== Protein content of wild-type Streptomyces coelicolor A3(2) M145 mycelium after 50 h on solid medium (1 to 488 of 1954) ==

Streptomyces coelicolor A3(2) is the model soil actinomycete for antibiotic production, with more than 20 secondary metabolite gene clusters on its chromosome. Here the wild-type strain M145 was grown for 50 hours on solid 79NG medium, a stage when mycelium begins producing secondary metabolites such as actinorhodin and calcium-dependent antibiotic, and its whole-cell proteins were profiled.

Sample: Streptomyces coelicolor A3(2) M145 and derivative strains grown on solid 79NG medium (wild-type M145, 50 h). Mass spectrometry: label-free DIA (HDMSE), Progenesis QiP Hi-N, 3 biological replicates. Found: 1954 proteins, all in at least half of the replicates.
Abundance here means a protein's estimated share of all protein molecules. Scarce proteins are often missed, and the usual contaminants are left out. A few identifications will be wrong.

Elongation factor Tu-1 (tuf1): 1.4%; Co-chaperonin GroES (groES): 0.77%; Oligopeptide-binding lipoprotein (SCO5477): 0.74%; Malate dehydrogenase (mdh): 0.7%; Chaperonin GroEL 2 (groEL2): 0.67%; ATP synthase subunit beta (atpD): 0.61%; Chaperone protein DnaK (dnaK): 0.57%; BldKB_ putative ABC transport system lipoprotein (bldKB): 0.52%; DksA C4-type domain-containing protein (SCO6164): 0.51%; Catalase (katA): 0.49%; Chaperonin GroEL 1 (groEL1): 0.49%; ATP synthase subunit alpha (atpA): 0.49%; Epoxide hydrolase (SCO6277): 0.49%; 3-oxoacyl-[acyl-carrier protein] reductase (SCO6282): 0.46%; Aconitate hydratase (sacA): 0.45%; Dihydrolipoyl dehydrogenase (pdhL): 0.42%; Anti-sigma-B factor antagonist (rsbV): 0.41%; Dihydrolipoamide acetyltransferase component of pyruvate dehydrogenase complex (sucB): 0.41%; L-glutamate gamma-semialdehyde dehydrogenase (SCO5520): 0.39%; Alanine dehydrogenase (SCO1773): 0.37%; Branched chain amino acid binding protein (SCO2008): 0.37%; Dihydropicolinate synthase (SCO6292): 0.37%; NAD(P)-binding domain-containing protein (SCO6283): 0.36%; Secreted protein (SCO6276): 0.35%; Diaminobutyrate-pyruvate aminotransferase (SCO6279): 0.34%; Secreted sugar-binding protein (SCO3484): 0.34%; Putative pterin-4-alpha-carbinolamine dehydratase (SCO6540): 0.34%; Citrate synthase (citA): 0.33%.
ATP-dependent Clp protease proteolytic subunit 1 (clpP1): 0.33%; Pyridoxamine 5'-phosphate oxidase putative domain-containing protein (actVA2): 0.33%; Phosphoenolpyruvate carboxykinase [GTP] (pckG): 0.31%; CDA peptide synthetase III (cdaPS3): 0.31%; Heparin-binding hemagglutinin (SCO4199): 0.31%; Succinate--CoA ligase [ADP-forming] subunit beta 1 (sucC1): 0.3%; WXG100 family type VII secretion target (SCO4509): 0.3%; Probable secreted protease (SCO5913): 0.3%; Aminomethyltransferase (gcvT): 0.3%; TerD domain-containing protein (SCO2368): 0.29%; Elongation factor G 1 (fusA): 0.28%; Enolase 1 (eno1): 0.28%; glutamate dehydrogenase (SCO2999): 0.28%; Small ribosomal subunit protein uS3 (rpsC): 0.27%; Fructose-1_6-bisphosphatase (SCO5047): 0.27%; Coproheme decarboxylase (chdC): 0.27%; Small ribosomal subunit protein uS5 (rpsE): 0.27%; ABC transporter ATP-binding component (SCO6758): 0.26%; microbial collagenase (SCO5912): 0.26%; Isocitrate dehydrogenase (idh): 0.26%; ATP-dependent Clp protease proteolytic subunit 2 (clpP2): 0.26%; Peptidyl-prolyl cis-trans isomerase (cypH): 0.26%; Small ribosomal subunit protein uS7 (rspG): 0.26%; 30S ribosomal protein S1 (rpsA): 0.26%; Fructose-bisphosphate aldolase (fba): 0.26%; Probable kinase PglW (pglW): 0.26%; ornithine aminotransferase (rocD): 0.25%; Membrane protein (SCO2067): 0.25%.
DNA-directed RNA polymerase subunit alpha (rpoA): 0.25%; DNA-binding protein HU 1 (hup1): 0.24%; Glyceraldehyde-3-phosphate dehydrogenase (gap): 0.24%; Trigger factor (tig): 0.24%; Proline racemase (SCO6293): 0.24%; Tellurium resistance protein (terD): 0.24%; Aminotransferase (aspC): 0.23%; Integration host factor (sihF): 0.23%; 4-aminobutyrate aminotransferase (gabT): 0.23%; Small ribosomal subunit protein uS2 (rpsB): 0.23%; Anti-sigma factor antagonist (SCO7323): 0.23%; Acyl-CoA dehydrogenase (acdH): 0.22%; Probable aldehyde dehydrogenase (SCO1174): 0.22%; Glutamine synthetase (glnA): 0.21%; Large ribosomal subunit protein uL4 (rplD): 0.21%; Pup--protein ligase (pafA): 0.21%; Large ribosomal subunit protein bL12 (rplL): 0.21%; Polyribonucleotide nucleotidyltransferase (pnp): 0.21%; Ribosome-recycling factor (frr): 0.21%; Type I polyketide synthase (SCO6275): 0.21%; Probable allantoicase (alc): 0.2%; Elongation factor Ts (tsf): 0.2%; Succinate dehydrogenase flavoprotein subunit (dhsA): 0.2%; Membrane protein (SCO4957): 0.2%; Superoxide dismutase [Ni] (sodN): 0.2%; 3,6-anhydro-alpha-L-galactose dehydrogenase (SCO3486): 0.2%; Nucleotide-binding protein SCO4614 (SCO4614): 0.2%; Hydrolase (SCO3487): 0.2%.
Guanylate kinase (gmk): 0.2%; Phage tail protein (SCO4252): 0.2%; Uncharacterized protein (SCO5389): 0.2%; Lysine--tRNA ligase (lysS): 0.2%; Dehydrogenase (SCO3835): 0.19%; Pyruvate dehydrogenase E1 component (aceE1): 0.19%; Branched-chain alpha keto acid dehydrogenase E1 alpha subunit (bkdA1): 0.19%; Probable acetoacetyl-coA thiolase (SCO5399): 0.19%; ATP-grasp domain-containing protein (SCO0993): 0.19%; Large ribosomal subunit protein uL16 (rplP): 0.18%; Conserved hypothetical membrane protein (SCO3967): 0.18%; DUF2252 domain-containing protein (SCO2065): 0.18%; NADH-quinone oxidoreductase subunit G (nuoG): 0.18%; biotin carboxylase (accA2): 0.18%; Electron transfer flavoprotein_ alpha subunit (SCO1081): 0.18%; Small ribosomal subunit protein uS10 (rpsJ): 0.18%; Transport associated protein (SCO1903): 0.18%; Adenosylhomocysteinase (ahcY): 0.18%; Probable cytosol aminopeptidase (pepA): 0.17%; Valine dehydrogenase (vdh): 0.17%; DUF3117 domain-containing protein (SCO5145): 0.17%; Cold shock protein (scoF2): 0.17%; 2-oxoglutarate dehydrogenase (SCO5281): 0.17%; Catalase-peroxidase (katG): 0.17%; 3,6-anhydro-alpha-L-galactonate cycloisomerase (SCO3480): 0.17%; Zinc protease (SCO5837): 0.17%; 2-dehydro-3-deoxy-phosphogluconate aldolase (kdgA): 0.17%; Proteasome subunit beta (prcB): 0.16%.
ATP synthase subunit delta (atpH): 0.16%; Proteasome-associated ATPase (arc): 0.16%; Large ribosomal subunit protein bL17 (rplQ): 0.16%; Secreted protein (SCO1796): 0.16%; Large ribosomal subunit protein uL1 (rplA): 0.16%; Large ribosomal subunit protein bL20 (rplT): 0.16%; Oxidoreductase (SCO4595): 0.16%; Diacetylchitobiose uptake system ATP-binding protein MsiK (msiK): 0.16%; Subtilase-type protease inhibitor (sti1): 0.16%; Transcription termination factor Rho (rho): 0.16%; Co-chaperone DjlA N-terminal domain-containing protein (SCO3767): 0.15%; Aldehyde dehydrogenase (SCO5679): 0.15%; 4-hydroxyphenylpyruvate dioxygenase (hpd): 0.15%; Oligopeptide ABC transporter ATP-binding protein (SCO5480): 0.15%; Methylated-DNA--protein-cysteine methyltransferase (SCO6462): 0.15%; Aldolase (SCO1844): 0.15%; Methylmalonic acid semialdehyde dehydrogenase (msdA): 0.15%; DNA-directed RNA polymerase subunit beta' (rpoC): 0.15%; Aldehyde dehydrogenase (SCO3420): 0.15%; Probable oxidoreductase (SCO0884): 0.15%; Mini-circle uncharacterized 19.1 kDa protein (SCO1604): 0.15%; Membrane protein (SCO1529): 0.15%; Small ribosomal subunit protein uS8 (rpsH): 0.15%; Protease (SCO5838): 0.15%; GlcNAc-PI de-N-acetylase (SCO7632): 0.15%; DNA-binding protein (SCO4091): 0.15%; Sugar-phosphate isomerase (SCO2627): 0.14%; Threonine--tRNA ligase (thrS): 0.14%.
transketolase (tktB): 0.14%; Secreted protein (SCO3607): 0.14%; Branched-chain alpha keto acid dehydrogenase E1 beta subunit (bkdB1): 0.14%; SAM-dependent methyltransferase (SCO0705): 0.14%; Transaldolase 2 (tal2): 0.14%; Dehydratase (SCO5074): 0.14%; Uracil phosphoribosyltransferase (upp): 0.14%; Inosine-5'-monophosphate dehydrogenase (SCO4771): 0.14%; Oxidoreductase (SCO1088): 0.14%; DNA-directed RNA polymerase subunit beta (rpoB): 0.14%; Large ribosomal subunit protein bL9 (rplI): 0.14%; Large ribosomal subunit protein uL2 (rplB): 0.14%; Large ribosomal subunit protein uL5 (rplE): 0.14%; Inosine monophosphate dehydrogenase (guaB2): 0.13%; Myo-inositol-1-phosphate synthase GAPDH-like domain-containing protein (SCO3899): 0.13%; Oxidoreductase (SCO0741): 0.13%; Transketolase (tktA1): 0.13%; Beta sliding clamp (dnaN): 0.13%; Glycine dehydrogenase (decarboxylating) (gcvP): 0.13%; SRPBCC family protein (SCO6482): 0.13%; Phage tail sheath family protein (SCO4253): 0.13%; Inosine-5'-monophosphate dehydrogenase (guaB): 0.13%; Ferredoxin (fdxA1): 0.13%; Clp-family ATP-binding protease (SCO3373): 0.13%; Reductase (SCO2478): 0.13%; DUF2252 domain-containing protein (SCO3841): 0.13%; Glycosyl hydrolase (SCO3481): 0.13%; Export associated protein (SCO1965): 0.12%.
AraC-family transcriptional regulator (adpA): 0.12%; S-adenosylmethionine synthase (metK): 0.12%; Ectoine dioxygenase (ectD): 0.12%; Cytochrome P450 (SCO2884): 0.12%; Translation initiation factor IF-1 (infA): 0.12%; Aspartate--tRNA ligase (aspS): 0.12%; Isobutyryl-CoA mutase A (icmA): 0.12%; Thiol-specific antioxidant protein (SCO2369): 0.12%; Small ribosomal subunit protein uS4 (rpsD): 0.12%; Hit-family protein (SCO2548): 0.12%; ABC transporter ATP-binding subunit (SCO1922): 0.12%; Large ribosomal subunit protein uL14 (rplN): 0.12%; Agmatinase (speB): 0.12%; Lsr2-like protein (SCO3375): 0.12%; Enoyl-coA hydratase (SCO5459): 0.12%; Aldehyde dehydrogenase (SCO5657): 0.12%; Sugar-binding receptor (SCO2404): 0.12%; YbjN domain-containing protein (SCO3659): 0.12%; Xaa-Pro aminopeptidase 1 (pepPI): 0.12%; Translation initiation factor IF-3 (infC): 0.12%; Uracil-DNA glycosylase 1 (ung1): 0.12%; Oligopeptide ABC transporter ATP-binding protein (SCO5479): 0.12%; Bacterial proteasome activator (SCO3822): 0.12%; Cytochrome bc1 complex Rieske iron-sulfur subunit (qcrA): 0.12%; Dihydrolipoamide acetyltransferase component of pyruvate dehydrogenase complex (bkdC1): 0.11%; Peptidase (SCO1074): 0.11%; DUF885 domain-containing protein (SCO1296): 0.11%; NH(3)-dependent NAD(+) synthetase (nadE): 0.11%.
Pyruvate_ phosphate dikinase (SCO2494): 0.11%; Energy-dependent translational throttle protein EttA (ettA): 0.11%; Large ribosomal subunit protein uL10 (rplJ): 0.11%; ATP synthase gamma chain (atpG): 0.11%; Triosephosphate isomerase (tpiA): 0.11%; Succinate--CoA ligase (sucD): 0.11%; ABC transporter ATP-binding protein (SCO4585): 0.11%; Xaa-Pro aminopeptidase 2 (pepP2): 0.11%; peptidylprolyl isomerase (SCO1639): 0.11%; ABC transporter ATP-binding protein (SCO3956): 0.11%; Esterase (fusH): 0.11%; Glycine--tRNA ligase (glyQS): 0.11%; Epimerase/dehydratase (SCO0395): 0.11%; Helicase (SCO1631): 0.11%; Small ribosomal subunit protein uS12 (rpsL): 0.11%; Aminopeptidase N (pepN): 0.11%; Peptidase (SCO1676): 0.11%; Glutamate uptake system ATP-binding protein (gluA): 0.11%; Chaperone protein HtpG (htpG): 0.11%; Pyridoxine/pyridoxamine 5'-phosphate oxidase (pdxH): 0.11%; Acetyltransferase (SCO5503): 0.1%; HTH arsR-type domain-containing protein (SCO4407): 0.1%; Uncharacterized protein (SCO2524): 0.1%; Aldo/keto reductase (SCO2377): 0.1%; Uncharacterized protein (SCO2522): 0.1%; 5-methyltetrahydropteroyltriglutamate--homocysteine methyltransferase (metE): 0.1%; Enoyl-[acyl-carrier-protein] reductase (inhA): 0.1%; TerD domain-containing protein (SCO2367): 0.1%.
Peptidase M48 domain-containing protein (SCO2582): 0.1%; Aromatic amino acid aminotransferase (pat): 0.1%; Asparaginase (SCO4185): 0.1%; ABC transporter ATP-binding subunit (SCO1798): 0.1%; Small ribosomal subunit protein uS13 (rpsM): 0.1%; NuoE_ NADH dehydrogenase subunit (nuoE): 0.1%; Mannose-1-phosphate guanyltransferase (SCO1388): 0.1%; Two-component sensor (SCO0203): 0.1%; Oxygenase subunit (SCO5293): 0.1%; ABC transporter ATP-binding protein (SCO3958): 0.1%; Nucleoside diphosphate kinase (ndk): 0.1%; Uncharacterized protein (actVA3): 0.1%; Glycerol kinase 2 (glpK2): 0.1%; CDA peptide synthetase I (cdaPSI): 0.1%; Decarboxylase (SCO6284): 0.1%; Helix-turn-helix domain-containing protein (SCO3328): 0.1%; ATP synthase subunit b (atpF): 0.099%; Aminotransferase (SCO3622): 0.099%; Oxidoreductase (SCO6551): 0.099%; Signal recognition particle protein (ffh): 0.099%; Aminopeptidase N (SCO2018): 0.098%; Transcription termination/antitermination protein NusG (nusG): 0.098%; Pyridoxal 5'-phosphate synthase subunit PdxS (pdxS): 0.098%; AAA+ ATPase domain-containing protein (SCO5270): 0.097%; Bi-domain oxidoreductase (SCO0387): 0.097%; Cold shock protein ScoF (scoF): 0.096%; Acetyl/propionyl CoA carboxylase_ beta subunit (accD1): 0.096%; Lipid/polyisoprenoid-binding YceI-like domain-containing protein (SCO5533): 0.096%.
UTP--glucose-1-phosphate uridylyltransferase (gtaB): 0.095%; Phosphoenolpyruvate-protein phosphotransferase (ptsI): 0.095%; GntR-family transcriptional regulator (SCO4190): 0.094%; Uncharacterized protein (SCO4983): 0.094%; Demethylmenaquinone methyltransferase (menG): 0.093%; Chaperone protein ClpB (clpB): 0.093%; Substrate binding protein (SCO6451): 0.093%; Actinorhodin polyketide synthase acyl carrier protein (SCO5089): 0.093%; Membrane protein (SCO4931): 0.092%; Cystathionine gamma-synthase (SCO1294): 0.092%; MarR-family transcriptional regulator (SCO4122): 0.092%; Large ribosomal subunit protein uL11 (rplK): 0.092%; Glutamate--tRNA ligase (gltX): 0.091%; DUF349 domain-containing protein (SCO1511): 0.091%; DSBA-like thioredoxin domain-containing protein (SCO2634): 0.091%; Maltose-binding protein (malE): 0.091%; Carboxymuconolactone decarboxylase-like domain-containing protein (SCO2885): 0.091%; Large ribosomal subunit protein uL13 (rplM): 0.09%; SUF system FeS cluster assembly SufBD N-terminal domain-containing protein (SCO1925): 0.09%; Dehydrogenase (SCO5262): 0.09%; DNA topoisomerase 1 (topA): 0.09%; Two-component system response regulator (SCO2013): 0.09%; 50S ribosomal subunit assembly factor BipA (bipA): 0.09%; Carbamoyl phosphate synthase large chain (carB): 0.09%; Cystathionine gamma-synthase (metB): 0.089%; Translation initiation factor IF-2 (infB): 0.089%; Dihydrolipoamide acetyltransferase component of pyruvate dehydrogenase complex (bkdC2): 0.089%; Aminopeptidase N (SCO6736): 0.088%.
Secreted FAD-binding protein (SCO6272): 0.088%; Cytochrome bc1 complex cytochrome b subunit (qcrB): 0.088%; Peptidase E (pepE): 0.088%; E1-alpha branched-chain alpha keto acid dehydrogenase (bkdA2): 0.087%; Large ribosomal subunit protein uL3 (rplC): 0.087%; Rod shape-determining protein MreB (SCO6166): 0.087%; Methyltransferase (SCO0392): 0.087%; Maleylpyruvate isomerase family mycothiol-dependent enzyme (SCO1959): 0.086%; D-amino acid deaminase (SCO4987): 0.086%; UPF0182 protein SCO5204 (SCO5204): 0.086%; Bifunctional protein FolD (folD): 0.086%; Methylenetetrahydrofolate reductase (metF): 0.086%; Oxidoreductase (SCO1335): 0.085%; Protein translocase subunit SecA (secA): 0.085%; Nitroreductase family deazaflavin-dependent oxidoreductase (SCO0775): 0.085%; Aspartokinase (ask): 0.085%; Secreted protein (SCO1860): 0.085%; Fumarate hydratase class I (fumB): 0.085%; Acetyltransferase (SCO7652): 0.085%; Protein GrpE (grpE): 0.085%; Hydroxymethylglutaryl-CoA lyase (hmgL): 0.084%; Phenylalanine--tRNA ligase beta subunit (pheT): 0.084%; NTP pyrophosphohydrolase MazG putative catalytic core domain-containing protein (SCO3100): 0.084%; Thioredoxin 1 (trxA): 0.084%; TerD domain-containing protein (SCO5806): 0.083%; Aminopeptidase N (SCO2635): 0.083%; Co-chaperone DjlA N-terminal domain-containing protein (SCO7481): 0.083%; ABC transporter ATP-binding subunit (SCO5393): 0.083%.
tRNA 2-methylthio-N6-isopentenyl adenosine(37) hydroxylase MiaE-like protein (SCO5167): 0.083%; Secreted esterase (SCO6199): 0.082%; Coproporphyrinogen III oxidase (SCO6041): 0.082%; Nucleoid-associated protein SCO3619 (SCO3619): 0.082%; FeS cluster biogenesis domain-containing protein (SCO2161): 0.082%; SAM-dependent methyltransferase (SCO7404): 0.081%; Oxidoreductase (SCO1803): 0.081%; Fe-S cluster assembly protein SufD (SCO1924): 0.08%; Regulatory protein (SCO6134): 0.08%; Cold-shock protein (scoF1): 0.08%; Oxidoreductase (SCO3092): 0.08%; Glutamyl-tRNA(Gln) amidotransferase subunit A (gatA): 0.08%; SPOR domain-containing protein (SCO5101): 0.079%; Phosphoglucomutase (pgm): 0.079%; Phosphatase SCO2771 (SCO2771): 0.079%; SAM-dependent methyltransferase (SCO6606): 0.079%; Homogentisate 1,2-dioxygenase (hmgA): 0.078%; Phosphoserine aminotransferase (serC): 0.078%; Secreted protein (SCO6198): 0.078%; Acetyl-coenzyme A synthetase (acsA): 0.078%; Xylose isomerase (xylA): 0.078%; histidine kinase (cvnA1): 0.077%; Acetyltransferase (SCO4751): 0.077%; ATP-dependent zinc metalloprotease FtsH (ftsH): 0.077%; Multifunctional fusion protein (secF): 0.077%; UDP-glucose 4-epimerase (galE1): 0.077%; Fumarate reductase iron-sulfur subunit (dhsB): 0.077%; Cob(I)alamin adenosyltransferase (cobO): 0.077%.
Tryptophan--tRNA ligase 2 (trpS2): 0.077%; Malate oxidoreductase (SCO2951): 0.076%; Single-stranded DNA-binding protein 2 (ssb2): 0.076%; Large ribosomal subunit protein uL6 (rplF): 0.076%; Regulatory protein (SCO7324): 0.076%; Peptidase (SCO5185): 0.075%; DnaG gene and flanking genes (SCO2469): 0.075%; Thioredoxin (trxA4): 0.075%; Lipoprotein (SCO4885): 0.075%; Methyltransferase domain-containing protein (SCO6549): 0.075%; Uncharacterized protein (SCO2858): 0.075%; Secreted protein (SCO2780): 0.075%; Small ribosomal subunit protein uS9 (rpsI): 0.074%; Two-component response regulator (SCO1654): 0.074%; DNA polymerase I (polA): 0.073%; Peptide hydrolase (SCO3610): 0.073%; Proton transport protein (SCO4498): 0.073%; Cellulose-binding protein (SCO5396): 0.073%; Zinc-dependent metalloprotease (SCO3407): 0.073%; Hydrolase (actVA5): 0.073%; Hydroxylacyl-CoA dehydrogenase (SCO5072): 0.072%; Proteasome subunit alpha (prcA): 0.072%; Mg-protoporphyrin IX chelatase (SCO1850): 0.072%; Fumarate hydratase class II (fumC): 0.072%; 4-hydroxy-tetrahydrodipicolinate synthase 2 (dapA2): 0.072%; Peptidoglycan bridge formation glycyltransferase FemX (SCO3904): 0.072%; Probable serine/threonine-protein kinase SCO3848 (SCO3848): 0.072%; Esterase (SCO7057): 0.072%.
Phosphoenolpyruvate carboxylase (ppc): 0.071%; Thioredoxin reductase (trxB): 0.071%; Uncharacterized protein (SCO1089): 0.071%; Branched chain amino acid transport ATP-binding protein (SCO2012): 0.071%; Large ribosomal subunit protein uL15 (rplO): 0.071%; Phenylalanine--tRNA ligase alpha subunit (pheS): 0.071%; Oxidoreductase (SCO4919): 0.07%; Oxidoreducatse (SCO7286): 0.07%; Penicillin acylase (SCO3184): 0.07%; Small ribosomal subunit protein bS18A (rpsR1): 0.07%; Peptide chain release factor 1 (prfA): 0.07%; Branched-chain alpha keto acid dehydrogenase E1 beta subunit (bkdB2): 0.07%; Phosphoglycerate kinase (pgk): 0.07%; DNA gyrase subunit A (gyrA): 0.069%; Phosphoribosylamine--glycine ligase (purD): 0.069%; Maleylpyruvate isomerase family mycothiol-dependent enzyme (SCO5649): 0.069%; Two-component system response regulator (SCO3013): 0.069%; DUF3151 domain-containing protein (SCO3647): 0.069%; Ketol-acid reductoisomerase (NADP(+)) 1 (ilvC1): 0.069%; Squalene-hopene cyclase (SCO6764): 0.069%; XRE family transcriptional regulator (SCO5337): 0.069%; Adenylosuccinate synthetase (purA): 0.069%; DUF5107 domain-containing protein (SCO6492): 0.069%; DUF262 domain-containing protein (SCO6638): 0.068%; Phosphate-specific transport system accessory protein PhoU (SCO4228): 0.068%; DNA-binding protein (bldD): 0.068%; biotin carboxylase (accC): 0.068%; Enoyl-CoA hydratase (SCO4930): 0.068%.
ATP phosphoribosyltransferase (hisG): 0.068%; Homoserine kinase (thrB): 0.068%; NADH-quinone oxidoreductase subunit F (nuoF): 0.068%; Cobalamin biosynthesis protein (cobN): 0.067%; Phytanoyl-CoA dioxygenase (SCO6985): 0.067%; Large ribosomal subunit protein bL19 (rplS): 0.067%; Phenylacetate-coenzyme A ligase (paaK): 0.067%; Phosphoribosylaminoimidazole-succinocarboxamide synthase (purC): 0.067%; Aldehyde dehydrogenase (SCO1706): 0.067%; Luciferase-like domain-containing protein (SCO5971): 0.067%; Glucose-6-phosphate 1-dehydrogenase (zwf): 0.067%; Mycothiol-dependent maleylpyruvate isomerase metal-binding domain-containing protein (SCO2045): 0.067%; Aminotransferase (SCO6222): 0.067%; L-asparagine oxygenase (asnO): 0.067%; Chorismate synthase (aroC): 0.067%; Phosphoribosylformylglycinamidine synthase subunit PurQ (purQ): 0.067%; Phosphoribosylformylglycinamidine cyclo-ligase (purM): 0.066%; Lyase (SCO2237): 0.066%; Cell wall synthesis protein Wag31 (SCO2077): 0.066%; Tryptophan synthase alpha chain (trpA): 0.066%; Coenzyme A biosynthesis bifunctional protein CoaBC (coaBC): 0.066%; fumarylacetoacetase (SCO4580): 0.066%; Methyltransferase (SCO0995): 0.065%; Sugar-transport ATP binding protein (SCO2405): 0.065%; 6,7-dimethyl-8-ribityllumazine synthase (ribH): 0.065%; Tricorn protease homolog 1 (tri1): 0.065%; ATP-GTP binding protein (cvnD1): 0.065%; Ribonucleoside-diphosphate reductase subunit beta (nrdM): 0.065%.
Luciferase-like domain-containing protein (SCO1453): 0.065%; Large glycine/alanine rich protein (SCO3285): 0.064%; Rpn family recombination-promoting nuclease/putative transposase (SCO4675): 0.064%; Aldehyde dehydrogenase (SCO1871): 0.064%; Transcriptional accessory protein (SCO6743): 0.064%; S1 motif domain-containing protein (SCO2599): 0.064%; Peptide methionine sulfoxide reductase MsrA (msrA): 0.064%; Kynureninase (kynU): 0.064%; Isoleucine--tRNA ligase (ileS): 0.064%; DUF4910 domain-containing protein (SCO0396): 0.063%; Ribosomal pseudouridine synthase (SCO1625): 0.063%; Nucleotide-binding protein SCO1952 (SCO1952): 0.063%; PAS domain-containing protein (SCO5104): 0.063%; Methyltransferase (redI): 0.063%; Macro domain-containing protein SCO6450 (SCO6450): 0.063%; Lipoprotein oligopeptide binding protein (SCO1655): 0.063%; MarR-family transcriptional regulator (SCO5287): 0.063%; Enoyl coA hydratase (SCO6748): 0.063%; Amidinotransferase (SCO1222): 0.063%; Beta-galactosidase (SCO3479): 0.063%; Ribosomal protein uS12 methylthiotransferase RimO (rimO): 0.062%; Iron-sulphur-binding reductase (SCO3673): 0.062%; Aminotransferase (SCO0401): 0.062%; Glutamate 5-kinase (proB): 0.062%; Cell division protein SepF 2 (sepF2): 0.062%; N5-carboxyaminoimidazole ribonucleotide synthase (purK): 0.062%; TerD domain-containing protein (SCO1020): 0.062%; Peptidyl-prolyl cis-trans isomerase (fkbP): 0.062%.
Secreted protein (SCO1793): 0.062%; Ribosome-binding ATPase YchF (ychF): 0.062%; Sporulation protein (SCO0247): 0.062%; DNA topoisomerase (ATP-hydrolyzing) (SCO5822): 0.062%; 2,3-bisphosphoglycerate-dependent phosphoglycerate mutase (gpmA): 0.062%; AsnC-family transcriptional regulator (SCO4493): 0.061%; Corrinoid adenosyltransferase (SCO5381): 0.061%; Dehydrogenase (SCO2598): 0.061%; DNA topoisomerase (ATP-hydrolyzing) (SCO5836): 0.061%; Gp5/Type VI secretion system Vgr protein OB-fold domain-containing protein (SCO4246): 0.061%; Pyruvate dehydrogenase E1 component (aceE2): 0.061%; DUF1015 domain-containing protein (SCO1789): 0.061%; Serine--tRNA ligase (serS): 0.061%; Small ribosomal subunit protein uS15 (rpsO): 0.061%; Acetyl-coenzyme A synthetase (SCO6195): 0.061%; UDP-N-acetylmuramoyl-L-alanyl-D-glutamate--2,6-diaminopimelate ligase (murE): 0.061%; N5-carboxyaminoimidazole ribonucleotide mutase (purE): 0.061%; Glucokinase (glkA): 0.061%; Aldolase (SCO0852): 0.061%; Glycosyltransferase subfamily 4-like N-terminal domain-containing protein (SCO0383): 0.061%; UDP-N-acetylglucosamine--N-acetylmuramyl-(pentapeptide) pyrophosphoryl-undecaprenol N-acetylglucosamine transferase (murG): 0.06%; CobQ/CobB/MinD/ParA nucleotide binding domain-containing protein (SCO2523): 0.06%; Cobyric acid synthase (cobQ): 0.06%; Glucosidase (SCO6670): 0.06%; F0F1 ATP synthase (SCO2167): 0.06%; Short-chain dehydrogenase (SCO3476): 0.06%; Large ribosomal subunit protein bL25 (rplY): 0.06%; Acetolactate synthase (SCO6975): 0.059%.
ATP synthase epsilon chain (atpC): 0.059%; Integral membrane protein (SCO2196): 0.059%; Urocanate hydratase (hutU): 0.059%; Adenylosuccinate lyase (purB): 0.059%; Probable transcriptional regulatory protein SCO1521 (SCO1521): 0.059%; Leucine--tRNA ligase (leuS): 0.059%; Thymidine phosphorylase (deoA): 0.059%; DUF5063 domain-containing protein (SCO3617): 0.059%; Small ribosomal subunit protein uS11 (rpsK): 0.059%; Acyl-CoA dehydrogenase (fadE): 0.059%; Oxidoreductase (SCO2397): 0.059%; Vitamin B12-dependent ribonucleotide reductase (nrdJ): 0.059%.

Elongation factor Tu, the GroEL/GroES chaperonins, ATP synthase subunits and central carbon and TCA-cycle enzymes such as malate dehydrogenase, aconitase and citrate synthase dominate the list. Secondary metabolism is already visible: the actinorhodin tailoring protein ActVA2 and the CDA peptide synthetase III rank among the more abundant proteins.